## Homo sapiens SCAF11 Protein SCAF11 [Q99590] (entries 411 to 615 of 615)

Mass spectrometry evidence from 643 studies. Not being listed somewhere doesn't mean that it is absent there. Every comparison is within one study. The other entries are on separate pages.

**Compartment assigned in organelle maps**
  nucleus, including speckles [HCC827 cells, MCF7 cells, NCI-H322 cells, U251 cells]

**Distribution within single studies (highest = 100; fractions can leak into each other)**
  haematopoietic and lymphoid cancer cell lines 100, esophagus cancer cell lines 67, upper aerodigestive tract cancer cell lines 66, prostate cancer cell lines 62, down to thyroid cancer cells 26
  HCC1937 cells 100, MDA-MB-453 cells 60, SUM185PE cells 56, HCC1599 cells 53, down to HCC2157 cells 28
  embryoid bodies 100, embryonic stem cells 74, foreskin fibroblasts 54
  THP-1 cells 100, PL-21 cells 40, OCI-AML2 cells 38, SIG-M5 cells 38, down to SKM-1 cells 12
  KYSE-270 cells 100, SU.86.86 cells 58, TT cells 57, COR-L24 cells 18
  PH5CH hepatocytes 100, HuH-6 cells 84, HuH-1 cells 82, Huh7 cells 80, down to SNU-182 cells 47
  SW1990 cells 100, AsPC-1 cells 78, HPAC cells 74, PANC-1 cells 50, down to MIA PaCa-2 cells 41
  PH5CM-LTb1 cells 100, PH5CH cells 71, PH5CH-LTm cells 65, Huh-6 cells 60, down to SNU-182 cells 33
  fractions of neural stem cells: nucleus 100, whole 35, cytosol 16

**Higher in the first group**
  HIV-1 and SARS-CoV-2 co-infection vs mock — primary human brain astrocytes cultured from healthy cortical tissue — 1.5-fold (n=3)
  embryoid bodies vs iPSCs — embryoid bodies differentiated from human hi12 iPSCs vs human hi12 induced pluripotent stem cells — 1.3-fold (n=3)
  embryoid body differentiation vs undifferentiated stem cells — embryoid bodies differentiated from human HS980 embryonic stem cells vs human HS980 embryonic stem cells — 1.3-fold (n=3)
  cPDS vs untreated — human HEK293T cells — 1.6-fold (n=5)
  MG132 (from 2 h after infection) vs no MG132, in vaccinia virus infection at 12 h — human HFFF-TERT fibroblasts — 1.3-fold (n=3)
  iPSC 201B7 vs parental dermal fibroblasts — human induced pluripotent stem cells 201B7 vs human dermal fibroblasts HDF1388 in culture — 2.3-fold (n=3)
  day 7 of differentiation vs day 0 iPSCs — human Ff-I01 iPSCs differentiated into hepatocyte-like cells in 2D culture — 1.4-fold (n=3)
  chronic BRAF-inhibitor resistant vs parental, both DMSO-treated — human K029A melanoma cells — 1.3-fold (n=3)
  PUM2 siRNA vs non-targeting siRNA — human KGN granulosa tumor cells — 1.6-fold (n=3)
  large cell neuroendocrine carcinoma vs adenocarcinoma — early-stage non-small cell lung cancer tumours — 1.3-fold (n=10)
  5 uM brequinar (24 h) vs DMSO — human PaTu-8988T pancreatic cancer cells — 1.3-fold (n=3)
  SW620 vs SW480 cells — human SW620 colorectal adenocarcinoma cells vs human SW480 colorectal adenocarcinoma cells — 1.4-fold (n=3)

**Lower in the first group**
  PeS-9 (4 µM, 48 h) vs DMSO vehicle — human 22Rv1 prostate cancer cells — 1.9-fold (n=3)
  dexamethasone (1 µM, 48 h) vs untreated — human A549 lung adenocarcinoma cells — 1.5-fold (n=4)
  EBV infection (14 days) vs uninfected — primary B cells isolated from human peripheral blood and cultured — 1.5-fold (n=3)
  EBV infection (28 days) vs uninfected — primary B cells isolated from human peripheral blood and cultured — 1.6-fold (n=3)
  prototypic OROV BeAn infection vs mock — brain organoids derived from human induced pluripotent stem cells — 1.9-fold (n=3)
  96 h after BCR stimulation vs before stimulation — primary chronic lymphocytic leukemia B cells from peripheral blood of patients, cultured ex vivo — 1.5-fold (n=6)
  cortical organoids (IDMA medium) vs undifferentiated iPSCs — 10-week cortical organoids differentiated from human induced pluripotent stem cells vs human induced pluripotent stem cells (UCLiOO017-A-1 line) — quantified only in iPSC (n=3)
  14 days of differentiation (PBS) vs undifferentiated — human neural stem cells differentiated in culture for 14 days vs human neural stem cells in culture — 1.8-fold (n=3)
  doxycycline-induced EWSR1-FLI1 knockdown vs untreated — human EW-7 Ewing sarcoma cells with doxycycline-inducible EWSR1-FLI1 shRNA — 1.8-fold (n=3)
  CD44 siRNA knockdown vs control — human Hs578T breast cancer cells — 1.3-fold (n=3)
  ionizing radiation-induced senescence vs proliferating cells — human hTERT RPE-1 retinal pigment epithelial cells — 1.6-fold (n=4)
  MERS-CoV infection (24 h) vs mock — human Huh7 hepatoma cells — 1.3-fold (n=3)
  day 7 vs day 0 of differentiation — human imBMEP-A immortalized bone marrow erythroid progenitor cells — 4.9-fold (n=8)
  day 1 vs day 0 of neuronal differentiation — H9 human embryonic stem cells differentiating into induced neurons by NGN2 induction — 1.4-fold (n=2)
  day 2 vs day 0 of neuronal differentiation — H9 human embryonic stem cells differentiating into induced neurons by NGN2 induction — 1.5-fold (n=2)
  day 4 vs day 0 of neuronal differentiation — H9 human embryonic stem cells differentiating into induced neurons by NGN2 induction — 1.6-fold (n=2)
  day 6 vs day 0 of neuronal differentiation — H9 human embryonic stem cells differentiating into induced neurons by NGN2 induction — 1.9-fold (n=2); this study has 3 more such comparisons
  day 7 of neuronal induction vs undifferentiated iPSCs — human iPSC-derived cells carrying doxycycline-inducible NGN2, cultured feeder-free — 4.8-fold (n=3)
  day 14 of neuronal induction vs undifferentiated iPSCs — human iPSC-derived cells carrying doxycycline-inducible NGN2, cultured feeder-free — 5.6-fold (n=3)
  day 60 vs day 5 of maturation, wild type — human iPSC-derived cardiomyocytes — 9.2-fold (n=3)
  day 60 vs day 5 of maturation, cTnC D65A mutant — human iPSC-derived cardiomyocytes — 3.2-fold (n=3)
  iPSC-derived endothelial cells (day 21) vs undifferentiated iPSCs — human iPSC-derived endothelial cells vs human induced pluripotent stem cells — 2.9-fold (n=3)
  day 7 of neuronal differentiation vs undifferentiated iPSCs — human KOLF2.1J iPSCs differentiated into neurons in culture — 2.6-fold (n=5)
  day 10 of neuronal differentiation vs undifferentiated iPSCs — human KOLF2.1J iPSCs differentiated into neurons in culture — 4-fold (n=5)
  day 14 of neuronal differentiation vs undifferentiated iPSCs — human KOLF2.1J iPSCs differentiated into neurons in culture — 7.1-fold (n=5)
  day 21 of neuronal differentiation vs undifferentiated iPSCs — human KOLF2.1J iPSCs differentiated into neurons in culture — 9.9-fold (n=5)
  day 28 of neuronal differentiation vs undifferentiated iPSCs — human KOLF2.1J iPSCs differentiated into neurons in culture — 7.8-fold (n=5)
  MYLIP knockdown vs non-targeting control — lysosomes isolated by Lyso-IP from human K562 CRISPRi cells (total lysosomal extract) — 1.6-fold (n=3)
  ATP6V1E1 knockdown vs non-targeting control — lysosomes isolated by Lyso-IP from human K562 CRISPRi cells (total lysosomal extract) — 2.1-fold (n=3)
  differentiation day 3 (72 h) vs proliferating myoblasts (day -1) — immortalized human KM155C25 skeletal muscle satellite cells — 1.3-fold (n=3)
  differentiation day 4 (96 h) vs proliferating myoblasts (day -1) — immortalized human KM155C25 skeletal muscle satellite cells — 1.4-fold (n=3)
  M1 macrophages vs monocytes — monocyte-derived myeloid cells from healthy human blood donors vs monocytes from healthy human blood donors — 2.4-fold (n=3)
  M2 macrophages vs monocytes — monocyte-derived myeloid cells from healthy human blood donors vs monocytes from healthy human blood donors — 2.3-fold (n=3)
  CD44 siRNA knockdown vs control — human MDA-MB-231 breast cancer cells — 1.3-fold (n=3)
  palbociclib (7 days) vs DMSO, in serum-containing medium — human MDA-MB-231 breast cancer cells — 1.6-fold (n=2)
  palbociclib (7 days) vs DMSO, serum-free medium for the last 24 h — human MDA-MB-231 breast cancer cells — 1.5-fold (n=3)
  IGF1 supplementation vs none, day 9 of differentiation — primary human myotubes differentiated in culture from skeletal muscle myoblasts in serum-free medium — 2.1-fold (n=4)
  ONECUT2 induction with doxycycline vs uninduced — human NCI-H510 small cell lung cancer cells with doxycycline-inducible ONECUT2 — 1.6-fold (n=4)
  wheldone (1 µM, 24 h) vs DMSO — human OV231 ovarian cancer cells — 1.6-fold (n=3)
  hypoxia (1% O2, 24 h) vs normoxia (20% O2, 24 h) — primary proximal tubular epithelial cells cultured from human kidney — 1.4-fold (n=3)
  day 8 vs day 0 of neuronal induction, 2D culture — human ReNcell neural stem cells differentiated into neurons — 2-fold (n=2)
  day 18 vs day 0 of neuronal induction, 2D culture — human ReNcell neural stem cells differentiated into neurons — 2.5-fold (n=2)
  day 8 vs day 0 of neuronal induction, 3D culture — human ReNcell neural stem cells differentiated into neurons — 2.1-fold (n=2)
  day 18 vs day 0 of neuronal induction, 3D culture — human ReNcell neural stem cells differentiated into neurons — 3-fold (n=2)
  10 µM TBBPA vs DMSO (8 days) — in vitro differentiated human SGBS adipocytes — 1.6-fold (n=4)
  10 µM TCBPA vs DMSO (8 days) — in vitro differentiated human SGBS adipocytes — 1.6-fold (n=4)
  differentiated vs undifferentiated, wild type — human SH-SY5Y neuroblastoma cells — 2.6-fold (n=3)
  differentiation for 10 days vs undifferentiated, wild type — human SH-SY5Y neuroblastoma cells — 1.6-fold (n=3)
  day 60 vs day 40 — intact dorsal forebrain-enriched telencephalic organoids grown from human H9 embryonic stem cells — 1.3-fold (n=3)

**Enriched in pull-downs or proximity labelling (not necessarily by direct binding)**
  BRD9-TurboID vs mCherry-TurboID control — streptavidin pull-downs of biotinylated proteins from human A549 cells expressing BRD9-TurboID vs streptavidin pull-downs of biotinylated proteins from human A549 cells expressing mCherry-TurboID — quantified only in BRD9 untreated (n=3)
  GFP-RPB1 pull-down vs blocked beads, UV-irradiated wild-type cells — GFP-Trap pull-downs from human cells expressing GFP-RPB1 — 3.5-fold (n=4)
  XIST RNA FISH+ labeling vs control — streptavidin pull-downs of biotinylated proteins from fixed human cultured cells — 3.3-fold (n=3)
  SpCas9-Flag pull-down vs negative control pull-down — anti-FLAG pull-downs from human DU145 cells — quantified only in SpCas9-Flag (n=3)
  BirA*-ARGLU1 pull-down vs BirA* alone, both vehicle-treated — BioID streptavidin pull-downs of BirA*-ARGLU1 from human Flp-In T-REx 293 cells vs streptavidin pull-downs of BirA* control from human Flp-In T-REx 293 cells — quantified only in ARGLU1 vehicle (n=2)
  anti-FLAG (FLAG-TCF7L1) pull-down vs IgG control — chromatin immunoprecipitates from doxycycline-induced human H9-TCF7L1 embryonic stem cells — quantified only in FLAG-TCF7L1 (n=3)
  RNase H digestion of 5' ETS of 45S rRNA vs no RNase H — UV-crosslinked human HCT116 cells, RNA-crosslinked proteins released by targeted RNase H digestion — 2.1-fold (n=5)
  full-length RNPS1-TurboID vs NLS-TurboID control — streptavidin pull-downs of biotinylated proteins from human HEK293 Flp-In T-REx cells expressing FLAG-TurboID constructs — 2.8-fold (n=4)
  full-length RNPS1-UltraID vs NLS-UltraID control — streptavidin pull-downs of biotinylated proteins from human HEK293 Flp-In T-REx cells expressing Myc-UltraID constructs — quantified only in RNPS1 full-length (n=4)
  anti-CCT3 IP vs mock IgG IP, nuclear fraction — pull-downs from the nuclear fraction of DSP-crosslinked human HEK293-F cells — quantified only in nucleus CCT3 (n=4)
  BmTyr with Cu labeling vs untransfected — human HEK293T cells, nucleus proximity-labeling samples — quantified only in BmTyr Cu (n=3)
  organic solvent extraction followed by Ti4+-IMAC capture vs total cell lysate — human 293T cells — 16-fold (n=3)
  APEX2-SEC13 vs APEX2 alone, in TECPR2 mutant cells — human 293T cells expressing APEX2 alone or APEX2-tagged ER exit site components — quantified only in MUT SEC13 (n=4)
  TurboID-FOXI1 pull-down vs TurboID alone — streptavidin pull-downs from human 293T cells expressing TurboID — 7.5-fold (n=3)
  TurboID-FOXL1 pull-down vs TurboID alone — streptavidin pull-downs from human 293T cells expressing TurboID — 4-fold (n=3)
  TurboID-FOXN4 pull-down vs TurboID alone — streptavidin pull-downs from human 293T cells expressing TurboID — quantified only in FOXN4 bait (n=3)
  TRMT112-BirA* pull-down vs eGFP-BirA* — BioID streptavidin pull-downs from human HEK293T cells — 3.7-fold (n=5)
  3xFLAG-DIDO3 pull-down vs empty vector — anti-FLAG pull-downs from human HEK293T cells transiently transfected with 3xFLAG constructs — 2.7-fold (n=3)
  SunTag-lamin A vs untagged lamin A — streptavidin pull-downs from paraformaldehyde-fixed human HEK293T cells expressing lamin A, labelled in trans with scFv-APEX2 — 3-fold (n=3)
  VPS72 antibody IP vs GFP antibody IP — native mononucleosome chromatin immunoprecipitates from human HEK293T cells — quantified only in VPS72 IP (n=2)
  NUDT5-3xFlag pull-down vs untagged control pull-down — anti-FLAG pull-downs from human HEK293T cells — 2.6-fold (n=3, technical repeats)
  NUDT5 Y74F-3xFlag pull-down vs untagged control pull-down — anti-FLAG pull-downs from human HEK293T cells — 2.5-fold (n=3, technical repeats)
  ERα-Flag BAR without doxycycline vs with doxycycline (ERα-Flag silenced) — anti-Flag BAR pull-downs from human MCF7-Tet-Off cells with inducible ERα-Flag — 4.2-fold (n=3)
  SRSF7-GFP pull-down vs GFP alone, both with DMSO-free untreated cells — anti-GFP pull-downs from human MDA-MB-231 cells expressing SRSF7-GFP vs anti-GFP pull-downs from human MDA-MB-231 cells expressing GFP — 5-fold (n=4)
  IRF9-TurboID vs TurboID-GFP, both with IFN-α2 for 20 min — streptavidin pull-downs of biotinylated proteins from human MRC-5/hTERT lung fibroblasts expressing TurboID fusions — quantified only in IRF9 20 min (n=3)
  IRF9-TurboID vs TurboID-GFP, both with IFN-α2 for 120 min — streptavidin pull-downs of biotinylated proteins from human MRC-5/hTERT lung fibroblasts expressing TurboID fusions — quantified only in IRF9 120 min (n=3)
  BirA*-KRasG12V pull-down vs BirA* alone, cells on plastic dishes — streptavidin pull-downs from a human pancreatic cell line (KP4, Suit-2 or h6c7) expressing BirA* constructs — 2-fold (n=3)
  miniTurbo-mCherry-p62 proximity labelling vs mCherry-p62 without miniTurbo — streptavidin pull-downs of biotinylated proteins from human RPE1 cells stably expressing mCherry-p62 — 2.7-fold (n=4)
  poly(I:C) vs poly(C) — nucleic acid affinity pull-downs from lysates of human THP-1 cells — 9.3-fold (n=4)
  HA-RPB3 pull-down vs untagged control pull-down — anti-HA pull-downs of the chromatin fraction from human U2OS SPT6-AID cells — 11-fold (n=3)
  TurboID-TAp53β pull-down vs TurboID alone — streptavidin pull-downs from human U2OS Flp-In T-REx cells expressing TurboID fusions, induced with tetracycline for 24 h — 3-fold (n=3)
  TurboID-Δ133p53α pull-down vs TurboID alone — streptavidin pull-downs from human U2OS Flp-In T-REx cells expressing TurboID fusions, induced with tetracycline for 24 h — 3.5-fold (n=3)
  TurboID-Δ133p53β pull-down vs TurboID alone — streptavidin pull-downs from human U2OS Flp-In T-REx cells expressing TurboID fusions, induced with tetracycline for 24 h — 2.1-fold (n=3)
  TurboID-Δ40p53α pull-down vs TurboID alone — streptavidin pull-downs from human U2OS Flp-In T-REx cells expressing TurboID fusions, induced with tetracycline for 24 h — 4.1-fold (n=3)
  RPA70 pull-down vs IgG control — anti-RPA70 immunoprecipitates from FACS-sorted G1-phase human U-2 OS FUCCI cells vs anti-IgG control immunoprecipitates from FACS-sorted G1-phase human U-2 OS FUCCI cells — quantified only in RPA70 IP (n=4)

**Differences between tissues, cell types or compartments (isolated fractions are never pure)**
  nucleus vs cytosol, resting cells — Homo sapiens CD4+ T cells — 7.5-fold higher (n=3)
  nucleus vs cytoplasm in mock-infected cells — Homo sapiens cultured cells — 64-fold higher (n=4)
  foreskin fibroblasts vs HS980 embryonic stem cells — Homo sapiens — 1.3-fold lower (n=3)
  HepG2 cells vs PH5CH hepatocytes — Homo sapiens — 1.7-fold lower (n=3)
  nucleus vs whole cell input — human neural stem cells — 2.8-fold higher (n=4)
  nucleus vs cytosol — human neural stem cells — 6.4-fold higher (n=4)
  RKO cells vs iPSCs — Homo sapiens — 1.5-fold higher (n=3)

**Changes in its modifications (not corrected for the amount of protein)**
  K1439 acetylation (Q99590): MS-275 (3 µM, 24 h) vs untreated — human HAP1 cells — 1.6-fold higher (n=3)
  S1122 phosphorylation (Q99590): cisplatin for 24 h vs untreated, V5 control cells — human OVCAR5 ovarian cancer cells — quantified only in V5 untreated (n=4)
  S1127 phosphorylation (Q99590): 30 min anti-IgM stimulation vs unstimulated, both with DMSO solvent — human BL-2 Burkitt lymphoma cells — 2.2-fold lower (n=2)
  S1127 phosphorylation (Q99590): vvDD-IL2 vaccinia virus infection vs mock — human PANC-1 pancreatic carcinoma cells — 1.4-fold lower (n=4)
  S1127 phosphorylation (Q99590): USP7 inhibitor (4 h) vs untreated — human retinal pigment epithelial cells — 1.7-fold higher (n=2)
  S1127 phosphorylation (Q99590): okadaic acid vs untreated — human retinal pigment epithelial cells — 2.3-fold higher (n=3)
  S1127 phosphorylation (Q99590): LB-100 (4 µM, 12 h) vs untreated — human SW-480 colorectal adenocarcinoma cells — 3.2-fold higher (n=4)
  S1169 phosphorylation (Q99590): 10% serum (10 min) vs untreated — human BT-474 cells — 7.6-fold higher (n=4)
  S1169 phosphorylation (Q99590): SCF (8 min) vs untreated — human skin-derived mast cells cultured from skin — 3.4-fold higher (n=3)
  S1169 phosphorylation (Q99590): SCF (30 min) vs untreated — human skin-derived mast cells cultured from skin — 2.9-fold higher (n=3)
  S1169 phosphorylation (Q99590): SCF (8 min) vs untreated — human skin-derived mast cells cultured from foreskin tissue — 3.4-fold higher (n=3)
  S1169 phosphorylation (Q99590): SCF (30 min) vs untreated — human skin-derived mast cells cultured from foreskin tissue — 2.9-fold higher (n=3)
  S1170 phosphorylation (Q99590): HBSS starvation (1 h) vs fed DMEM — human A549 cells — 2-fold lower (n=6)
  S1170 phosphorylation (Q99590): PIM3 overexpression vs control — human liver cancer cells — 3.1-fold higher (n=3)
  S1170 phosphorylation (Q99590): vvDD-IL2 vaccinia virus infection vs mock — human PANC-1 pancreatic carcinoma cells — 1.3-fold lower (n=4)
  S1457 phosphorylation (Q99590): HBSS starvation (1 h) vs fed DMEM — human A549 cells — 2.6-fold lower (n=6)
  S338 phosphorylation (Q99590): cisplatin for 24 h vs untreated, V5 control cells — human OVCAR5 ovarian cancer cells — quantified only in V5 cisplatin 24h (n=4)
  S338 phosphorylation (Q99590): USP7 inhibitor (2 h) vs untreated — human retinal pigment epithelial cells — 1.7-fold lower (n=3)
  S338 phosphorylation (Q99590): USP7 inhibitor (4 h) vs untreated — human retinal pigment epithelial cells — 2.2-fold lower (n=2)
  S338 phosphorylation (Q99590): okadaic acid vs untreated — human retinal pigment epithelial cells — 1.7-fold lower (n=3)
  S338 phosphorylation (Q99590): DYRK1B-SFB overexpression (doxycycline, 36 h) vs DYRK1B control line — human RPE1 epithelial cells — 1.4-fold lower (n=2)
  S338 phosphorylation (Q99590): 2 µM rosiglitazone vs solvent control — differentiated human SGBS adipocytes at day 12 — 1.9-fold higher (n=4)
  S338 phosphorylation (Q99590): differentiated adipocytes (solvent) vs preadipocytes — differentiated human SGBS adipocytes at day 12 vs human SGBS preadipocytes — 2-fold lower (n=4)
  S338 phosphorylation (Q99590): LB-100 (4 µM, 12 h) vs untreated — human SW-480 colorectal adenocarcinoma cells — 1.9-fold lower (n=4)
  S344 phosphorylation (Q99590): cisplatin for 24 h vs untreated, V5 control cells — human OVCAR5 ovarian cancer cells — 4.1-fold higher (n=4)
  S344 phosphorylation (Q99590): cisplatin for 24 h vs untreated, V5-CT45 cells — human OVCAR5 ovarian cancer cells — 4.6-fold higher (n=4)
  S401 and/or S402 phosphorylation (Q99590): vvDD-IL2 vaccinia virus infection vs mock — human PANC-1 pancreatic carcinoma cells — 1.3-fold lower (n=4)
  S405 phosphorylation (Q99590): LB-100 (4 µM, 12 h) vs untreated — human SW-480 colorectal adenocarcinoma cells — 2.3-fold lower (n=4)
  S474 phosphorylation (Q99590): vvDD-IL2 vaccinia virus infection vs mock — human PANC-1 pancreatic carcinoma cells — 1.3-fold higher (n=4)
  S533 phosphorylation (Q99590): MRTX1257 (72 h) vs DMSO — human NCI-H358 lung cancer cells — 1.4-fold lower (n=4)
  S533 phosphorylation (Q99590): MRTX1257 (24 h) vs DMSO — human MIA PaCa-2 pancreatic cancer cells — 1.7-fold higher (n=4)
  S569 phosphorylation (Q99590): vvDD-IL2 vaccinia virus infection vs mock — human PANC-1 pancreatic carcinoma cells — 1.7-fold higher (n=4)
  S569 phosphorylation (Q99590): additional 10% serum (10 min) vs untreated — human SU-DHL-4 cells — 8-fold higher (n=4)
  S588 phosphorylation (Q99590): 10% serum (10 min) vs untreated — human BT-474 cells — 2-fold higher (n=4)
  S588 phosphorylation (Q99590): 10% serum (10 min) vs untreated — human DLD-1 cells — 1.6-fold higher (n=4)
  S588 phosphorylation (Q99590): copanlisib (24 h) vs vehicle control (24 h) — human pancreatic ductal adenocarcinoma cells — 2.2-fold lower (n=3)
  S588 phosphorylation (Q99590): copanlisib plus subasumstat (24 h) vs vehicle control (24 h) — human pancreatic ductal adenocarcinoma cells — 2.6-fold lower (n=3)
  S588 phosphorylation (Q99590): 8 days vs 0 min of differentiation — human pluripotent stem cells differentiating into cerebral organoids — 1.6-fold lower (n=4)
  S588 phosphorylation (Q99590): LB-100 (4 µM, 12 h) vs untreated — human SW-480 colorectal adenocarcinoma cells — 1.6-fold higher (n=4)
  S608 phosphorylation (Q99590): activation for 6 h vs unstimulated — human Jurkat T cells — 1.7-fold higher (n=3)
  S608 phosphorylation (Q99590): kinase-dead DYRK1A(K188R)-SFB vs wild-type DYRK1A-SFB overexpression — human RPE-1 retinal pigment epithelial cells — 1.6-fold lower (n=4)
  S608 phosphorylation (Q99590): 2 µM rosiglitazone vs solvent control — differentiated human SGBS adipocytes at day 12 — 6.8-fold higher (n=4)
  S608 phosphorylation (Q99590): ionizing irradiation vs untreated, urea lysis — human U2OS osteosarcoma cells — 2.5-fold higher (n=3)
  S608 phosphorylation (Q99590): ionizing irradiation vs untreated, RNA-Bee lysis — human U2OS osteosarcoma cells — 1.9-fold higher (n=3)
  S613 phosphorylation (Q99590): cisplatin for 24 h vs untreated, V5-CT45 cells — human OVCAR5 ovarian cancer cells — 1.8-fold higher (n=4)
  S687 phosphorylation (Q99590): cisplatin for 24 h vs untreated, V5-CT45 cells — human OVCAR5 ovarian cancer cells — 2.2-fold lower (n=4)
  S687 phosphorylation (Q99590): vvDD-IL2 vaccinia virus infection vs mock — human PANC-1 pancreatic carcinoma cells — 1.6-fold higher (n=4)
  S687 phosphorylation (Q99590): SCF (30 min) vs untreated — human skin-derived mast cells cultured from skin — 2.2-fold lower (n=3)
  S687 phosphorylation (Q99590): SCF (30 min) vs untreated — human skin-derived mast cells cultured from foreskin tissue — 2.2-fold lower (n=3)
  S687 phosphorylation (Q99590): LB-100 (4 µM, 12 h) vs untreated — human SW-480 colorectal adenocarcinoma cells — 2.1-fold higher (n=4)
  S748 phosphorylation (Q99590): 10% serum (10 min) vs untreated — human ML-1 cells — 9-fold higher (n=4)
  S771 phosphorylation (Q99590): cisplatin for 24 h vs untreated, V5 control cells — human OVCAR5 ovarian cancer cells — 1.6-fold higher (n=4)
  S771 phosphorylation (Q99590): cisplatin for 24 h vs untreated, V5-CT45 cells — human OVCAR5 ovarian cancer cells — 2.5-fold higher (n=4)
  S771 phosphorylation (Q99590): MRTX1257 (72 h) vs DMSO — human SW837 colorectal cancer cells — 1.5-fold higher (n=4)
  S776 phosphorylation (Q99590): SCF (8 min) vs untreated — human skin-derived mast cells cultured from skin — 7.1-fold lower (n=3)
  S776 phosphorylation (Q99590): LB-100 (4 µM, 12 h) vs untreated — human SW-480 colorectal adenocarcinoma cells — 1.5-fold lower (n=4)
  S796 phosphorylation (Q99590): MRTX1257 (24 h) vs DMSO — human NCI-H358 lung cancer cells — 1.4-fold higher (n=4)
  S796 phosphorylation (Q99590): z-VAD-FMK added to carfilzomib vs carfilzomib alone — human MM.1S multiple myeloma cells — 1.8-fold higher (n=3)
  S796 phosphorylation (Q99590): SCF (30 min) vs untreated — human skin-derived mast cells cultured from skin — 2.2-fold lower (n=3)
  S796 phosphorylation (Q99590): SCF (30 min) vs untreated — human skin-derived mast cells cultured from foreskin tissue — 2.2-fold lower (n=3)
  S796 phosphorylation (Q99590): 1 day vs 0 min of differentiation — human pluripotent stem cells differentiating into cerebral organoids — 1.4-fold higher (n=4)
  S796 phosphorylation (Q99590): 4 days vs 0 min of differentiation — human pluripotent stem cells differentiating into cerebral organoids — 1.8-fold higher (n=4)
  S796 phosphorylation (Q99590): 8 days vs 0 min of differentiation — human pluripotent stem cells differentiating into cerebral organoids — 2.8-fold higher (n=4)
  S796 phosphorylation (Q99590): LB-100 (4 µM, 12 h) vs untreated — human SW-480 colorectal adenocarcinoma cells — 2.2-fold lower (n=4)
  S802 phosphorylation (Q99590): USP7 inhibitor (2 h) vs untreated — human retinal pigment epithelial cells — 1.4-fold lower (n=3)
  S802 phosphorylation (Q99590): USP7 inhibitor (4 h) vs untreated — human retinal pigment epithelial cells — 1.7-fold lower (n=2)
  S802 phosphorylation (Q99590): okadaic acid vs untreated — human retinal pigment epithelial cells — 1.4-fold lower (n=3)
  S802 phosphorylation (Q99590): LB-100 (4 µM, 12 h) vs untreated — human SW-480 colorectal adenocarcinoma cells — 1.9-fold lower (n=4)
  S816 phosphorylation (Q99590): MRTX1257 (24 h) vs DMSO — human NCI-H358 lung cancer cells — 1.4-fold higher (n=4)
  S816 phosphorylation (Q99590): okadaic acid vs untreated — human retinal pigment epithelial cells — 1.5-fold lower (n=3)
  S818 phosphorylation (Q99590): VEGFA (5 min) vs untreated — human coronary artery endothelial cells in culture — 2.7-fold lower (n=4)
  S818 phosphorylation (Q99590): MRTX1257 (24 h) vs DMSO — human NCI-H358 lung cancer cells — 1.4-fold higher (n=4)
  S818 phosphorylation (Q99590): okadaic acid vs untreated — human retinal pigment epithelial cells — 1.3-fold lower (n=3)
  S830 phosphorylation (Q99590): okadaic acid vs untreated — human retinal pigment epithelial cells — 1.5-fold lower (n=3)
  S830 and/or S832 phosphorylation (Q99590): CT45 siRNA vs control siRNA, untreated — human 59M ovarian cancer cells — 1.6-fold higher (n=4)
  S830 and/or S832 phosphorylation (Q99590): SP600125 (10 µM, 48 h) vs DMSO — human U2OS cells — 1.5-fold higher (n=3)
  S832 phosphorylation (Q99590): okadaic acid vs untreated — human retinal pigment epithelial cells — 1.5-fold lower (n=3)
  S832 phosphorylation (Q99590): MRTX1257 (24 h) vs DMSO — human SW837 colorectal cancer cells — 1.6-fold higher (n=4)
  S832 phosphorylation (Q99590): MRTX1257 (72 h) vs DMSO — human SW837 colorectal cancer cells — 2.4-fold higher (n=4)
  S880 phosphorylation (Q99590): LB-100 (4 µM, 12 h) vs untreated — human SW-480 colorectal adenocarcinoma cells — 1.8-fold lower (n=4)
  S901 phosphorylation (Q99590): activation for 18 h vs unstimulated — human Jurkat T cells — 3.7-fold lower (n=3)
  S902 phosphorylation (Q99590): USP7 inhibitor (2 h) vs untreated — human retinal pigment epithelial cells — 2.1-fold lower (n=3)
  S902 phosphorylation (Q99590): USP7 inhibitor (4 h) vs untreated — human retinal pigment epithelial cells — 2.5-fold lower (n=2)
  S902 phosphorylation (Q99590): okadaic acid vs untreated — human retinal pigment epithelial cells — 1.8-fold lower (n=3)
  S941 phosphorylation (Q99590): MRTX1257 (72 h) vs DMSO — human NCI-H358 lung cancer cells — 2-fold higher (n=4)
  S961 phosphorylation (Q99590): 30 min anti-IgM stimulation vs unstimulated, both with DMSO solvent — human BL-2 Burkitt lymphoma cells — 1.7-fold lower (n=2)
  S963 phosphorylation (Q99590): hypoxia and glucose deprivation vs normoxia and glucose-replete — human 5637 bladder cancer cells — 1.9-fold lower (n=3)
  S963 phosphorylation (Q99590): 30 min anti-IgM stimulation vs unstimulated, both with DMSO solvent — human BL-2 Burkitt lymphoma cells — 1.5-fold lower (n=2)
  S963 phosphorylation (Q99590): MRTX1257 (72 h) vs DMSO — human SW837 colorectal cancer cells — 1.6-fold lower (n=4)
  T317 phosphorylation (Q99590): 30 min anti-IgM stimulation vs unstimulated, both with DMSO solvent — human BL-2 Burkitt lymphoma cells — 1.6-fold lower (n=2)
  T318 phosphorylation (Q99590): vvDD-IL2 vaccinia virus infection vs mock — human PANC-1 pancreatic carcinoma cells — 2.2-fold lower (n=4)
  T466 phosphorylation (Q99590): vvDD-IL2 vaccinia virus infection vs mock — human PANC-1 pancreatic carcinoma cells — 1.5-fold higher (n=4)